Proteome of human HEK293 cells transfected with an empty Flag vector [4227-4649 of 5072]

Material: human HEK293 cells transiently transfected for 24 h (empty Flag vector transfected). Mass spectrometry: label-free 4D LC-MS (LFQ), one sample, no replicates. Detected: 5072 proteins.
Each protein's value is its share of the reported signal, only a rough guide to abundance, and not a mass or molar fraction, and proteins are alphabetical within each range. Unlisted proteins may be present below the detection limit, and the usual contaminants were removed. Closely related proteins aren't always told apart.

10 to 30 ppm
AP2-associated protein kinase 1 (AAK1); Alpha-aminoadipic semialdehyde synthase, mitochondrial (AASS); ATP-dependent translocase ABCB1 (ABCB1/ABCB4); ATP-binding cassette sub-family C member 4 (ABCC4); Abl interactor 2 (ABI2); Short-chain specific acyl-CoA dehydrogenase, mitochondrial (ACADS); Lysophosphatidic acid phosphatase type 6 (ACP6); Medium-chain acyl-CoA ligase ACSF2, mitochondrial (ACSF2); Actin maturation protease (ACTMAP); ATPase family gene 2 protein homolog A (AFG2A); Arf-GAP with GTPase, ANK repeat and PH domain-containing protein 3 (AGAP3); RAC-gamma serine/threonine-protein kinase (AKT3); Delta-aminolevulinic acid dehydratase (ALAD).
GDP-Man:Man(3)GlcNAc(2)-PP-Dol alpha-1,2-mannosyltransferase (ALG11); Dol-P-Man:Man(7)GlcNAc(2)-PP-Dol alpha-1,6-mannosyltransferase (ALG12); E3 ubiquitin-protein ligase AMFR (AMFR); Anaphase-promoting complex subunit 11 (ANAPC11); Anaphase-promoting complex subunit 16 (ANAPC16); Ankyrin repeat domain-containing protein 13A (ANKRD13A); Serine/threonine-protein phosphatase 6 regulatory ankyrin repeat subunit C (ANKRD52); Ankyrin repeat domain-containing protein 54 (ANKRD54); Apoptotic protease-activating factor 1 (APAF1); Rho GTPase-activating protein 5 (ARHGAP5); Rho guanine nucleotide exchange factor 18 (ARHGEF18); LisH domain-containing protein ARMC9 (ARMC9); Armadillo-like helical domain-containing protein 3 (ARMH3).
Beta-arrestin-1 (ARRB1); Arrestin domain-containing protein 1 (ARRDC1); ATPase family AAA domain-containing protein 5 (ATAD5); Autophagy protein 5 (ATG5); Probable phospholipid-transporting ATPase IIA (ATP9A); Serine/threonine-protein kinase ATR (ATR); Bromodomain adjacent to zinc finger domain protein 2A (BAZ2A); Basal cell adhesion molecule (BCAM); B-cell receptor-associated protein 29 (BCAP29); BCAS3 microtubule associated cell migration factor (BCAS3); Baculoviral IAP repeat-containing protein 2 (BIRC2); RecQ-like DNA helicase BLM (BLM); Biogenesis of lysosome-related organelles complex 1 subunit 4 (BLOC1S4).
Bone morphogenetic protein receptor type-1A (BMPR1A); C1GALT1-specific chaperone 1 (C1GALT1C1); Uncharacterized protein C3orf38 (C3orf38); UPF0669 protein C6orf120 (C6orf120); Caspase activity and apoptosis inhibitor 1 (CAAP1); CDK2-associated and cullin domain-containing protein 1 (CACUL1); Calmodulin-regulated spectrin-associated protein 1 (CAMSAP1); Probable cysteine--tRNA ligase, mitochondrial (CARS2); E3 SUMO-protein ligase CBX4 (CBX4); Coiled-coil domain-containing protein 93 (CCDC93); Coiled-coil domain-containing protein 97 (CCDC97); Cyclin-A2 (CCNA2); Serine/threonine-protein kinase MRCK alpha (CDC42BPA).
Cyclin-dependent kinase 13 (CDK13); Major centromere autoantigen B (CENPB); Centrosomal protein of 85 kDa (CEP85); Chromodomain-helicase-DNA-binding protein 2 (CHD2); Chromodomain-helicase-DNA-binding protein 8 (CHD8); Serine/threonine-protein kinase Chk1 (CHEK1); Rab proteins geranylgeranyltransferase component A 2 (CHML); Citron Rho-interacting kinase (CIT); H(+)/Cl(-) exchange transporter 3 (CLCN3); Calmegin (CLGN); Polyribonucleotide 5'-hydroxyl-kinase Clp1 (CLP1); Claspin (CLSPN); Metal transporter CNNM3 (CNNM3).
Protein canopy homolog 4 (CNPY4); Conserved oligomeric Golgi complex subunit 2 (COG2); Conserved oligomeric Golgi complex subunit 6 (COG6); Conserved oligomeric Golgi complex subunit 8 (COG8); Collagen alpha-1(IV) chain (COL4A1/COL4A5); Catechol O-methyltransferase domain-containing protein 1 (COMTD1); Ubiquinone biosynthesis O-methyltransferase, mitochondrial (COQ3); Ubiquinone biosynthesis monooxygenase COQ6, mitochondrial (COQ6); NADPH-dependent 3-demethoxyubiquinone 3-hydroxylase, mitochondrial (COQ7); Probable serine carboxypeptidase CPVL (CPVL); Quinone oxidoreductase-like protein 1 (CRYZL1); CTD small phosphatase-like protein 2 (CTDSPL2); Cytoplasmic tRNA 2-thiolation protein 1 (CTU1).
CUE domain-containing protein 2 (CUEDC2); Uncharacterized protein CXorf38 (CXorf38); Diacylglycerol lipase-beta (DAGLB); mRNA-decapping enzyme 1B (DCP1B); Dihydroorotate dehydrogenase (quinone), mitochondrial (DHODH); Dehydrogenase/reductase SDR family member 2, mitochondrial (DHRS2); Divergent protein kinase domain 2A (DIPK2A); Protein DPCD (DPCD); Ribonuclease 3 (DROSHA); Kinetochore-associated protein DSN1 homolog (DSN1); tRNA-dihydrouridine(16/17) synthase [NAD(P)(+)]-like (DUS1L); tRNA-dihydrouridine(20) synthase [NAD(P)+]-like (DUS2); Segment polarity protein dishevelled homolog DVL-3 (DVL3).
Dymeclin (DYM); Cytoplasmic dynein 2 heavy chain 1 (DYNC2H1); Nondiscriminating glutamyl-tRNA synthetase EARS2, mitochondrial (EARS2); Endothelin-converting enzyme 1 (ECE1); Egl nine homolog 1 (EGLN1); eIF-2-alpha kinase GCN2 (EIF2AK4); Elongin-A (ELOA); Echinoderm microtubule-associated protein-like 1 (EML1); E1A-binding protein p400 (EP400); Ephrin type-B receptor 4 (EPHB4); Epidermal growth factor receptor kinase substrate 8 (EPS8); DNA excision repair protein ERCC-6 (ERCC6); Exonuclease 3'-5' domain-containing protein 2 (EXD2).
Exocyst complex component 6B (EXOC6B); Exostosin-2 (EXT2); Serine protease FAM111B (FAM111B); Protein FAM177A1 (FAM177A1); Glycosaminoglycan xylosylkinase (FAM20B); Protein FAM234B (FAM234B); Protein FAM83D (FAM83D); F-box/LRR-repeat protein 18 (FBXL18); F-box only protein 30 (FBXO30); F-box only protein 4 (FBXO4); F-BAR domain only protein 2 (FCHO2); FH1/FH2 domain-containing protein 1 (FHOD1); FK506-binding protein-like (FKBPL).
Folliculin (FLCN); Fibronectin (FN1); Focadhesin (FOCAD); FYVE and coiled-coil domain-containing protein 1 (FYCO1); Tyrosine-protein kinase Fyn (FYN); Polypeptide N-acetylgalactosaminyltransferase 1 (GALNT1); Lysophospholipase D GDPD1 (GDPD1); ADP-ribosylation factor-binding protein GGA3 (GGA3); Glutathione hydrolase 1 proenzyme (GGT1); Glucose-induced degradation protein 4 homolog (GID4); ARF GTPase-activating protein GIT1 (GIT1); ARF GTPase-activating protein GIT2 (GIT2); Golgi apparatus protein 1 (GLG1).
Guanine nucleotide-binding protein G(q) subunit alpha (GNAQ); Golgi-associated PDZ and coiled-coil motif-containing protein (GOPC); G patch domain-containing protein 11 (GPATCH11); G patch domain-containing protein 2 (GPATCH2); G protein-coupled receptor kinase 6 (GRK6); GrpE protein homolog 2, mitochondrial (GRPEL2); General transcription factor IIH subunit 4 (GTF2H4); GTP-binding protein 10 (GTPBP10); Translation factor GUF1, mitochondrial (GUF1); Glucoside xylosyltransferase 1 (GXYLT1); Intracellular hyaluronan-binding protein 4 (HABP4); HAUS augmin-like complex subunit 1 (HAUS1); HAUS augmin-like complex subunit 2 (HAUS2).
HAUS augmin-like complex subunit 4 (HAUS4); HCLS1-associated protein X-1 (HAX1); Histone deacetylase 3 (HDAC3); Protein deacetylase HDAC6 (HDAC6); Guanosine-3',5'-bis(diphosphate) 3'-pyrophosphohydrolase MESH1 (HDDC3); Probable helicase with zinc finger domain (HELZ); E3 ISG15--protein ligase HERC5 (HERC5); Helicase-like transcription factor (HLTF); Homer protein homolog 1 (HOMER1); BLOC-2 complex member HPS3 (HPS3); BLOC-2 complex member HPS6 (HPS6); Heat shock 70 kDa protein 12A (HSPA12A); Huntingtin (HTT).
Intraflagellar transport protein 57 homolog (IFT57); Inverted formin-2 (INF2); Inhibitor of growth protein 5 (ING5); SOSS complex subunit C (INIP); Inositol polyphosphate-4-phosphatase type I A (INPP4A); Inositol polyphosphate-5-phosphatase A (INPP5A); Integrator complex subunit 4 (INTS4); Integrator complex subunit 7 (INTS7); Integrator complex subunit 8 (INTS8); Integrator complex subunit 9 (INTS9); Probable E3 ubiquitin-protein ligase IRF2BPL (IRF2BPL); Inositol-tetrakisphosphate 1-kinase (ITPK1); Katanin p80 WD40 repeat-containing subunit B1 (KATNB1).
Lysine-specific demethylase 5C (KDM5C); Lysine-specific demethylase 6A (KDM6A); Ketohexokinase (KHK); Dyslexia-associated protein KIAA0319-like protein (KIAA0319L); Uncharacterized protein KIAA2013 (KIAA2013); Kinase D-interacting substrate of 220 kDa (KIDINS220); Kinesin-like protein KIF15 (KIF15); Kinesin-like protein KIF1B (KIF1B); Kinesin-like protein KIF20A (KIF20A); Kinesin-associated protein 3 (KIFAP3); Kin of IRRE-like protein 1 (KIRREL1); Lysine-rich nucleolar protein 1 (KNOP1); Kinetochore-associated protein 1 (KNTC1).
KxDL motif-containing protein 1 (KXD1); Laminin subunit beta-1 (LAMB1); La-related protein 4B (LARP4B); LIM domain-containing protein 1 (LIMD1); LIM domain only protein 7 (LMO7); Lysophosphatidylcholine acyltransferase 2 (LPCAT2); Leucine-rich repeat-containing protein 1 (LRRC1); Volume-regulated anion channel subunit LRRC8E (LRRC8E); Alpha-mannosidase 2 (MAN2A1); Amine oxidase [flavin-containing] B (MAOB); Dual specificity mitogen-activated protein kinase kinase 7 (MAP2K7); Mitogen-activated protein kinase kinase kinase kinase 5 (MAP4K5); Ensconsin (MAP7).
Protein max (MAX); Acyl-coenzyme A thioesterase MBLAC2 (MBLAC2); Methylcrotonoyl-CoA carboxylase subunit alpha, mitochondrial (MCCC1); Mediator of RNA polymerase II transcription subunit 10 (MED10); Mediator of RNA polymerase II transcription subunit 14 (MED14); Mediator of RNA polymerase II transcription subunit 25 (MED25); Mediator of RNA polymerase II transcription subunit 29 (MED29); Mediator of RNA polymerase II transcription subunit 6 (MED6); Methyltransferase-like 26 (METTL26); rRNA N(6)-adenosine-methyltransferase METTL5 (METTL5); Protein MMS22-like (MMS22L); ATPase MORC2 (MORC2); M-phase phosphoprotein 8 (MPHOSPH8).
MAGUK p55 subfamily member 2 (MPP2); MRG/MORF4L-binding protein (MRGBP); rRNA methyltransferase 2, mitochondrial (MRM2); Small ribosomal subunit protein bS18m (MRPS18C); Transcription termination factor 3, mitochondrial (MTERF3); Metal-response element-binding transcription factor 2 (MTF2); Myotubularin (MTM1); Phosphatidylinositol-3,5-bisphosphate 3-phosphatase MTMR14 (MTMR14); Phosphatidylinositol-3,5-bisphosphate 3-phosphatase MTMR2 (MTMR2); Phosphatidylinositol-3,5-bisphosphate 3-phosphatase MTMR6 (MTMR6); Metaxin-3 (MTX3); E3 ubiquitin-protein ligase MYCBP2 (MYCBP2); Myosin regulatory light polypeptide 9 (MYL9).
Unconventional myosin-XVIIIa (MYO18A); Unconventional myosin-Ie (MYO1E); Unconventional myosin-IXb (MYO9B); N-alpha-acetyltransferase 16, NatA auxiliary subunit (NAA16); NGFI-A-binding protein 2 (NAB2); Glutamine-dependent NAD(+) synthetase (NADSYN1); Neutral cholesterol ester hydrolase 1 (NCEH1); Nuclear receptor coactivator 4 (NCOA4); Arginine-hydroxylase NDUFAF5, mitochondrial (NDUFAF5); E3 ubiquitin-protein ligase NEDD4 (NEDD4); Serine/threonine-protein kinase Nek3 (NEK3); Nestin (NES); Sialidase-1 (NEU1).
Peptide-N(4)-(N-acetyl-beta-glucosaminyl)asparagine amidase (NGLY1); Na(+)/H(+) exchange regulatory cofactor NHE-RF2 (NHERF2); Nidogen-1 (NID1); Nucleolar MIF4G domain-containing protein 1 (NOM1); Nucleolar protein 9 (NOP9); Probable aminopeptidase NPEPL1 (NPEPL1); COUP transcription factor 2 (NR2F2/NR2F1); Nuclear exosome regulator NRDE2 (NRDE2); Histone-lysine N-methyltransferase NSD2 (NSD2); Non-structural maintenance of chromosomes element 1 homolog (NSMCE1); E3 SUMO-protein ligase NSE2 (NSMCE2); 5-cytosine rRNA methyltransferase NSUN4 (NSUN4); Iron-sulfur cluster transfer protein NUBPL (NUBPL).
Nuclear ubiquitous casein and cyclin-dependent kinase substrate 1 (NUCKS1); Nucleolar and spindle-associated protein 1 (NUSAP1); Origin recognition complex subunit 2 (ORC2); ORM1-like protein 3 (ORMDL3); Oxidation resistance protein 1 (OXR1); Protein PALS1 (PALS1); PAN2-PAN3 deadenylation complex subunit PAN3 (PAN3); Presenilin-associated rhomboid-like protein, mitochondrial (PARL); Propionyl-CoA carboxylase beta chain, mitochondrial (PCCB); 3-phosphoinositide-dependent protein kinase 1 (PDPK1/PDPK2P); PDZ domain-containing protein 11 (PDZD11); Peroxisomal trans-2-enoyl-CoA reductase (PECR); Phosphorylase b kinase gamma catalytic chain, liver/testis isoform (PHKG2).
E3 SUMO-protein ligase PIAS4 (PIAS4); Plexin-A1 (PLXNA1); Bifunctional polynucleotide phosphatase/kinase (PNKP); Patatin-like phospholipase domain-containing protein 6 (PNPLA6); DNA polymerase beta (POLB); Protein O-linked-mannose beta-1,4-N-acetylglucosaminyltransferase 2 (POMGNT2); Protein O-mannose kinase (POMK); Ribonuclease P protein subunit p29 (POP4); Phosphopantothenoylcysteine decarboxylase (PPCDC); Serine/threonine-protein phosphatase 2A 56 kDa regulatory subunit alpha isoform (PPP2R5A); Serine/threonine-protein phosphatase 2A 56 kDa regulatory subunit epsilon isoform (PPP2R5E); Serine/threonine-protein phosphatase 4 regulatory subunit 3B (PPP4R3B); 5'-AMP-activated protein kinase subunit beta-2 (PRKAB2).
Serine/threonine-protein kinase D2 (PRKD2); Pentatricopeptide repeat-containing protein 1, mitochondrial (PTCD1); Tyrosine-protein phosphatase non-receptor type 12 (PTPN12); Transcriptional regulator protein Pur-beta (PURB); Uncharacterized protein FLJ45252 (Q6ZSR9); Glutamine and serine-rich protein 1 (QSER1); Rab11 family-interacting protein 5 (RAB11FIP5); Ras-related protein Rab-38 (RAB38); Ras-related protein Rab-3D (RAB3D); Ras-related protein Rab-6B (RAB6B); Ras-related protein Rab-8B (RAB8B); Rab GTPase-binding effector protein 2 (RABEP2); Rab-like protein 3 (RABL3).
RPA-related protein RADX (RADX); RalA-binding protein 1 (RALBP1); Ran-binding protein 10 (RANBP10); Ran-binding protein 6 (RANBP6); Probable arginine--tRNA ligase, mitochondrial (RARS2); Retinoblastoma-associated protein (RB1); Putative RNA-binding protein 15B (RBM15B); RNA-binding protein 38 (RBM38/RBM24); RNA-binding protein 47 (RBM47); RNA-binding protein 7 (RBM7); DNA-binding protein REPIN1 (REPIN1); RANBP2-like and GRIP domain-containing protein 5/6 (RGPD5/RGPD8); Rapamycin-insensitive companion of mTOR (RICTOR).
Serine/threonine-protein kinase RIO1 (RIOK1); Receptor-interacting serine/threonine-protein kinase 1 (RIPK1); RNA ligase 1 (RLIG1); E3 ubiquitin-protein ligase RNF170 (RNF170); E3 ubiquitin-protein ligase RNF25 (RNF25); Putative RNA polymerase II subunit B1 CTD phosphatase RPAP2 (RPAP2); Ribosome production factor 1 (RPF1); NAD(P)H oxidoreductase RTN4IP1, mitochondrial (RTN4IP1); Retinoic acid receptor RXR-alpha (RXRA); Myotubularin-related protein 5 (SBF1); SR-related and CTD-associated factor 8 (SCAF8); Selenocysteine lyase (SCLY); Secernin-3 (SCRN3).
Selenoprotein S (SELENOS); Thioredoxin reductase-like selenoprotein T (SELENOT); Sentrin-specific protease 1 (SENP1); Leucine-rich repeat protein SHOC-2 (SHOC2); Nucleotide exchange factor SIL1 (SIL1); NAD-dependent protein deacetylase sirtuin-1 (SIRT1); NAD-dependent protein deacetylase sirtuin-3, mitochondrial (SIRT3); SKA complex subunit 1 (SKA1); Mitochondrial thiamine pyrophosphate carrier (SLC25A19); Long-chain fatty acid transport protein 3 (SLC27A3); Sodium bicarbonate cotransporter 3 (SLC4A7); Sarcolemmal membrane-associated protein (SLMAP); SWI/SNF-related matrix-associated actin-dependent regulator of chromatin subfamily D member 1 (SMARCD1).
Structural maintenance of chromosomes protein 6 (SMC6); Serine/threonine-protein kinase SMG1 (SMG1); Sorting nexin-8 (SNX8); Spastin (SPAST); SPRY domain-containing protein 7 (SPRYD7); Serum response factor-binding protein 1 (SRFBP1); SLIT-ROBO Rho GTPase-activating protein 1 (SRGAP1); Metalloreductase STEAP3 (STEAP3); Serine/threonine-protein kinase 33 (STK33); Serine/threonine-protein kinase 38 (STK38); Syntaxin-17 (STX17); Syntaxin-18 (STX18); Sin3 histone deacetylase corepressor complex component SDS3 (SUDS3).
Tyrosine-protein kinase SYK (SYK); Synergin gamma (SYNRG); Transforming acidic coiled-coil-containing protein 1 (TACC1); Transcription initiation factor TFIID subunit 4 (TAF4); Transcription initiation factor TFIID subunit 5 (TAF5); tRNA (guanosine(18)-2'-O)-methyltransferase TARBP1 (TARBP1); TBC1 domain family member 10A (TBC1D10A); TBC1 domain family member 23 (TBC1D23); TBC1 domain family member 24 (TBC1D24); TBC1 domain family member 9B (TBC1D9B); Transcription elongation factor A protein-like 1 (TCEAL1); Transcription factor 20 (TCF20); T-complex protein 11-like protein 1 (TCP11L1).
Tyrosyl-DNA phosphodiesterase 1 (TDP1); Tyrosyl-DNA phosphodiesterase 2 (TDP2); Tudor domain-containing protein 7 (TDRD7); Transcriptional enhancer factor TEF-1 (TEAD1); AP-4 complex accessory subunit Tepsin (TEPSIN); Telomeric repeat-binding factor 2 (TERF2); Transforming growth factor beta-1 proprotein (TGFB1); Mitochondrial import inner membrane translocase subunit Tim29 (TIMM29); Metalloproteinase inhibitor 1 (TIMP1); Tight junction-associated protein 1 (TJAP1); Transmembrane emp24 domain-containing protein 1 (TMED1); Transmembrane protein 223 (TMEM223); Membralin (TMEM259).
Transmembrane and ubiquitin-like domain-containing protein 2 (TMUB2); TRAF2 and NCK-interacting protein kinase (TNIK); Trinucleotide repeat-containing gene 6B protein (TNRC6B); Tensin-3 (TNS3); Thiopurine S-methyltransferase (TPMT); Trafficking protein particle complex subunit 11 (TRAPPC11); Trafficking protein particle complex subunit 2-like protein (TRAPPC2L); E3 ubiquitin-protein ligase TRIM11 (TRIM11); Tripartite motif-containing protein 26 (TRIM26); Tripartite motif-containing protein 5 (TRIM5); Triple functional domain protein (TRIO); Cdc42-interacting protein 4 (TRIP10); Thyroid receptor-interacting protein 11 (TRIP11).
CCA tRNA nucleotidyltransferase 1, mitochondrial (TRNT1); TSC22 domain family protein 2 (TSC22D2); Tetratricopeptide repeat protein 38 (TTC38); Tetratricopeptide repeat protein 39C (TTC39C); Transcription termination factor 2 (TTF2); Ubiquitin conjugation factor E4 A (UBE4A); UBX domain-containing protein 6 (UBXN6); Uridine-cytidine kinase 1 (UCK1); Uridine-cytidine kinase-like 1 (UCKL1); RING finger protein unkempt homolog (UNK); Ubiquinol-cytochrome c reductase complex assembly factor 4 (UQCC4); Up-regulator of cell proliferation (URGCP); Unconventional prefoldin RPB5 interactor 1 (URI1).
Ubiquitin carboxyl-terminal hydrolase 16 (USP16); Ubiquitin carboxyl-terminal hydrolase 8 (USP8); Vang-like protein 1 (VANGL1); Vacuolar protein sorting-associated protein 11 homolog (VPS11); Vacuolar protein sorting-associated protein 33B (VPS33B); VPS35 endosomal protein-sorting factor-like (VPS35L); Vacuolar protein sorting-associated protein 37C (VPS37C); Syndetin (VPS50); WASH complex subunit 3 (WASHC3); WD repeat and coiled-coil-containing protein (WDCP); WD repeat-containing protein 13 (WDR13); Serine/threonine-protein kinase WNK2 (WNK2); Telomerase Cajal body protein 1 (WRAP53).
E3 ubiquitin-protein ligase XIAP (XIAP); Exportin-6 (XPO6); Solute carrier family 53 member 1 (XPR1); Xyloside xylosyltransferase 1 (XXYLT1); Protein YIPF3 (YIPF3); Protein YIPF6 (YIPF6); Ubiquitin thioesterase OTU1 (YOD1); Protein yippee-like 5 (YPEL5); Zinc finger CCHC domain-containing protein 17 (ZCCHC17); Zinc finger CCHC domain-containing protein 9 (ZCCHC9); Palmitoyltransferase ZDHHC20 (ZDHHC20); Palmitoyltransferase ZDHHC5 (ZDHHC5); AN1-type zinc finger protein 6 (ZFAND6).
Zinc finger C3H1 domain-containing protein (ZFC3H1); Zinc finger X-chromosomal protein (ZFX/ZFY); Zinc finger protein 143 (ZNF143); Zinc finger protein 281 (ZNF281); Zinc finger protein 320 (ZNF320/ZNF845); Protein zwilch homolog (ZWILCH); Protein zyg-11 homolog B (ZYG11B).